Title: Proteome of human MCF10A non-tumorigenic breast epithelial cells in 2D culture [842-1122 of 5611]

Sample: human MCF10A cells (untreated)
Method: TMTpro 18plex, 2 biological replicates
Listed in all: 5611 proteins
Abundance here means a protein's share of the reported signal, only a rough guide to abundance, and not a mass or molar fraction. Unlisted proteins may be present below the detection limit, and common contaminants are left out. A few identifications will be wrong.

842. PNO1 [0.03%]
843. NAP1L1 [0.03%]
844. ATP13A1 [0.03%]
845. NDUFA9 [0.03%]
846. PEBP1 [0.03%]
847. TXNDC5 [0.03%]
848. USP15 [0.03%]
849. GFPT1 [0.03%]
850. ATXN10 [0.03%]
851. PAFAH1B1 [0.03%]
852. NAPA [0.03%]
853. DIMT1 [0.03%]
854. SET [0.03%]
855. CSK [0.03%]
856. POLD1 [0.03%]
857. GLS [0.03%]
858. ACSS2 [0.029%]
859. NVL [0.029%]
860. RPL7L1 [0.029%]
861. STOM [0.029%]
862. PSIP1 [0.029%]
863. LAMA3 [0.029%]
864. PRP4K [0.029%]
865. PELP1 [0.029%]
866. LAP3 [0.029%]
867. APRT [0.029%]
868. EHD2 [0.029%]
869. HARS1 [0.029%]
870. LIG3 [0.029%]
871. MTOR [0.029%]
872. CAST [0.029%]
873. NIBAN2 [0.029%]
874. BTAF1 [0.029%]
875. PDLIM5 [0.029%]
876. COPS4 [0.029%]
877. CNDP2 [0.029%]
878. PSMC1 [0.029%]
879. BYSL [0.029%]
880. CAV1 [0.029%]
881. S100A2 [0.029%]
882. OGT [0.029%]
883. MSH2 [0.029%]
884. ME1 [0.029%]
885. ACSF2 [0.029%]
886. SRM [0.029%]
887. RPL21 [0.029%]
888. RPL14 [0.029%]
889. DDX54 [0.029%]
890. SF1 [0.029%]
891. CPSF3 [0.029%]
892. EPS8L2 [0.029%]
893. RBMX [0.029%]
894. DHX16 [0.029%]
895. RPS17 [0.029%]
896. ABCC3 [0.029%]
897. SIN3A [0.029%]
898. SERBP1 [0.029%]
899. PGAM5 [0.028%]
900. CRNKL1 [0.028%]
901. HK2 [0.028%]
902. CLASP1 [0.028%]
903. DARS2 [0.028%]
904. SH3KBP1 [0.028%]
905. PCID2 [0.028%]
906. EIF3F [0.028%]
907. TSR1 [0.028%]
908. XPO4 [0.028%]
909. LARP4 [0.028%]
910. PDLIM4 [0.028%]
911. TKFC [0.028%]
912. PSMD14 [0.028%]
913. GET3 [0.028%]
914. MON2 [0.028%]
915. PLIN3 [0.028%]
916. SLC25A24 [0.028%]
917. POLR1A [0.028%]
918. PMPCA [0.028%]
919. STAT3 [0.028%]
920. PWP2 [0.028%]
921. SRPRB [0.028%]
922. PSMA7 [0.028%]
923. ATP1B3 [0.028%]
924. NAXE [0.028%]
925. AK3 [0.028%]
926. C3 [0.028%]
927. NIT2 [0.028%]
928. PSMC5 [0.028%]
929. ARFGEF2 [0.028%]
930. CBR1 [0.028%]
931. SH3BP4 [0.027%]
932. GTF3C4 [0.027%]
933. CPNE1 [0.027%]
934. TMOD3 [0.027%]
935. HERC2 [0.027%]
936. GFUS [0.027%]
937. LGALS3 [0.027%]
938. TEX10 [0.027%]
939. ARHGAP18 [0.027%]
940. COPS3 [0.027%]
941. HSDL2 [0.027%]
942. SLTM [0.027%]
943. UBE2L3 [0.027%]
944. IMPDH1 [0.027%]
945. ACTR3 [0.027%]
946. S100A16 [0.027%]
947. ERAP1 [0.027%]
948. IQGAP3 [0.027%]
949. PGP [0.027%]
950. FASTKD5 [0.027%]
951. STAG2 [0.027%]
952. KNTC1 [0.027%]
953. TOMM40 [0.027%]
954. PUS7 [0.027%]
955. ACAD9 [0.027%]
956. PTPN1 [0.027%]
957. HECTD1 [0.027%]
958. SLFN5 [0.027%]
959. POLR3E [0.027%]
960. NIFK [0.027%]
961. CACYBP [0.027%]
962. SNCG [0.027%]
963. PTGES2 [0.027%]
964. SUPV3L1 [0.026%]
965. CUL4A [0.026%]
966. UBTF [0.026%]
967. RPP30 [0.026%]
968. CTPS1 [0.026%]
969. ASPH [0.026%]
970. PSMD5 [0.026%]
971. CUL2 [0.026%]
972. GSN [0.026%]
973. NDUFV2 [0.026%]
974. BLVRA [0.026%]
975. SLC25A11 [0.026%]
976. DTYMK [0.026%]
977. RRP15 [0.026%]
978. WDR43 [0.026%]
979. VASP [0.026%]
980. THOC3 [0.026%]
981. UQCRB [0.026%]
982. OXSR1 [0.026%]
983. CLASP2 [0.026%]
984. SBDS [0.026%]
985. CPT2 [0.026%]
986. RDX [0.026%]
987. GBE1 [0.026%]
988. H1-3 [0.026%]
989. SHTN1 [0.026%]
990. DHX29 [0.026%]
991. DOCK5 [0.026%]
992. RPL27 [0.026%]
993. EFL1 [0.026%]
994. SEC61A1 [0.026%]
995. TFB2M [0.026%]
996. HEXB [0.026%]
997. P4HA1 [0.026%]
998. BOP1 [0.026%]
999. NSDHL [0.026%]
1000. HADH [0.026%]
1001. PFKL [0.026%]
1002. LBR [0.026%]
1003. GTPBP10 [0.026%]
1004. ANKRD17 [0.026%]
1005. TUBGCP2 [0.026%]
1006. PIK3C3 [0.026%]
1007. SLC1A5 [0.026%]
1008. CDK1 [0.026%]
1009. APMAP [0.026%]
1010. TCEA1 [0.026%]
1011. MAP1B [0.026%]
1012. COPS5 [0.026%]
1013. NUP107 [0.026%]
1014. NLN [0.026%]
1015. IGF2BP2 [0.026%]
1016. GPHN [0.025%]
1017. MTDH [0.025%]
1018. ATP6V1C1 [0.025%]
1019. HMGA1 [0.025%]
1020. TJP1 [0.025%]
1021. PKP3 [0.025%]
1022. RCC2 [0.025%]
1023. SCRIB [0.025%]
1024. PGM2 [0.025%]
1025. NBAS [0.025%]
1026. PSMA4 [0.025%]
1027. SDHB [0.025%]
1028. GALNT2 [0.025%]
1029. RPL30 [0.025%]
1030. ATAD2 [0.025%]
1031. MPRIP [0.025%]
1032. PHF3 [0.025%]
1033. ANXA8 [0.025%]
1034. TSG101 [0.025%]
1035. CYP51A1 [0.025%]
1036. SAFB [0.025%]
1037. TOMM22 [0.025%]
1038. DHX8 [0.025%]
1039. MCCC2 [0.025%]
1040. EHD4 [0.025%]
1041. HMGCS1 [0.025%]
1042. CAPZB [0.025%]
1043. RPS6KA1 [0.025%]
1044. SON [0.025%]
1045. FUBP1 [0.025%]
1046. ATP5PD [0.025%]
1047. RPS24 [0.025%]
1048. PRKCD [0.025%]
1049. SUB1 [0.025%]
1050. CDC5L [0.025%]
1051. CTNNBL1 [0.025%]
1052. PCK2 [0.025%]
1053. PPP2R2A [0.025%]
1054. PDCD5 [0.025%]
1055. PSMC4 [0.025%]
1056. AP3M1 [0.025%]
1057. HBS1L [0.025%]
1058. NOL6 [0.025%]
1059. EIF2B1 [0.025%]
1060. ACAT2 [0.025%]
1061. NDC1 [0.025%]
1062. EIF3H [0.025%]
1063. PSMD6 [0.025%]
1064. MAN2A1 [0.025%]
1065. TBRG4 [0.025%]
1066. PFDN2 [0.025%]
1067. PBK [0.025%]
1068. HMGB1 [0.025%]
1069. SNX5 [0.025%]
1070. S100A9 [0.025%]
1071. HPCAL1 [0.025%]
1072. IDH3A [0.025%]
1073. FLOT1 [0.024%]
1074. RTRAF [0.024%]
1075. SNW1 [0.024%]
1076. PI4KA [0.024%]
1077. CARM1 [0.024%]
1078. INTS7 [0.024%]
1079. TMPO [0.024%]
1080. SKIC2 [0.024%]
1081. CKMT1A [0.024%]
1082. SLIRP [0.024%]
1083. GRHPR [0.024%]
1084. SERPINB6 [0.024%]
1085. CASK [0.024%]
1086. LIPA [0.024%]
1087. PPM1G [0.024%]
1088. IGF2BP3 [0.024%]
1089. LRRFIP1 [0.024%]
1090. PSMC6 [0.024%]
1091. DERA [0.024%]
1092. BCAT2 [0.024%]
1093. SPG7 [0.024%]
1094. PDAP1 [0.024%]
1095. CYB5R3 [0.024%]
1096. SBNO1 [0.024%]
1097. RPL34 [0.024%]
1098. MAT2B [0.024%]
1099. PDE12 [0.024%]
1100. PPIH [0.024%]
1101. UBE3C [0.024%]
1102. THOP1 [0.024%]
1103. RPTOR [0.024%]
1104. RAB14 [0.024%]
1105. SPTLC1 [0.024%]
1106. BCAP31 [0.024%]
1107. SLC25A12 [0.024%]
1108. UBR1 [0.024%]
1109. CHERP [0.024%]
1110. FLOT2 [0.024%]
1111. IDI1 [0.024%]
1112. CSTF3 [0.024%]
1113. PSMB1 [0.024%]
1114. TBC1D15 [0.024%]
1115. NMD3 [0.024%]
1116. BSG [0.024%]
1117. PARP4 [0.024%]
1118. SSBP1 [0.024%]
1119. ALDH3A2 [0.024%]
1120. COX5B [0.024%]
1121. MFSD10 [0.024%]
1122. UTP25 [0.024%]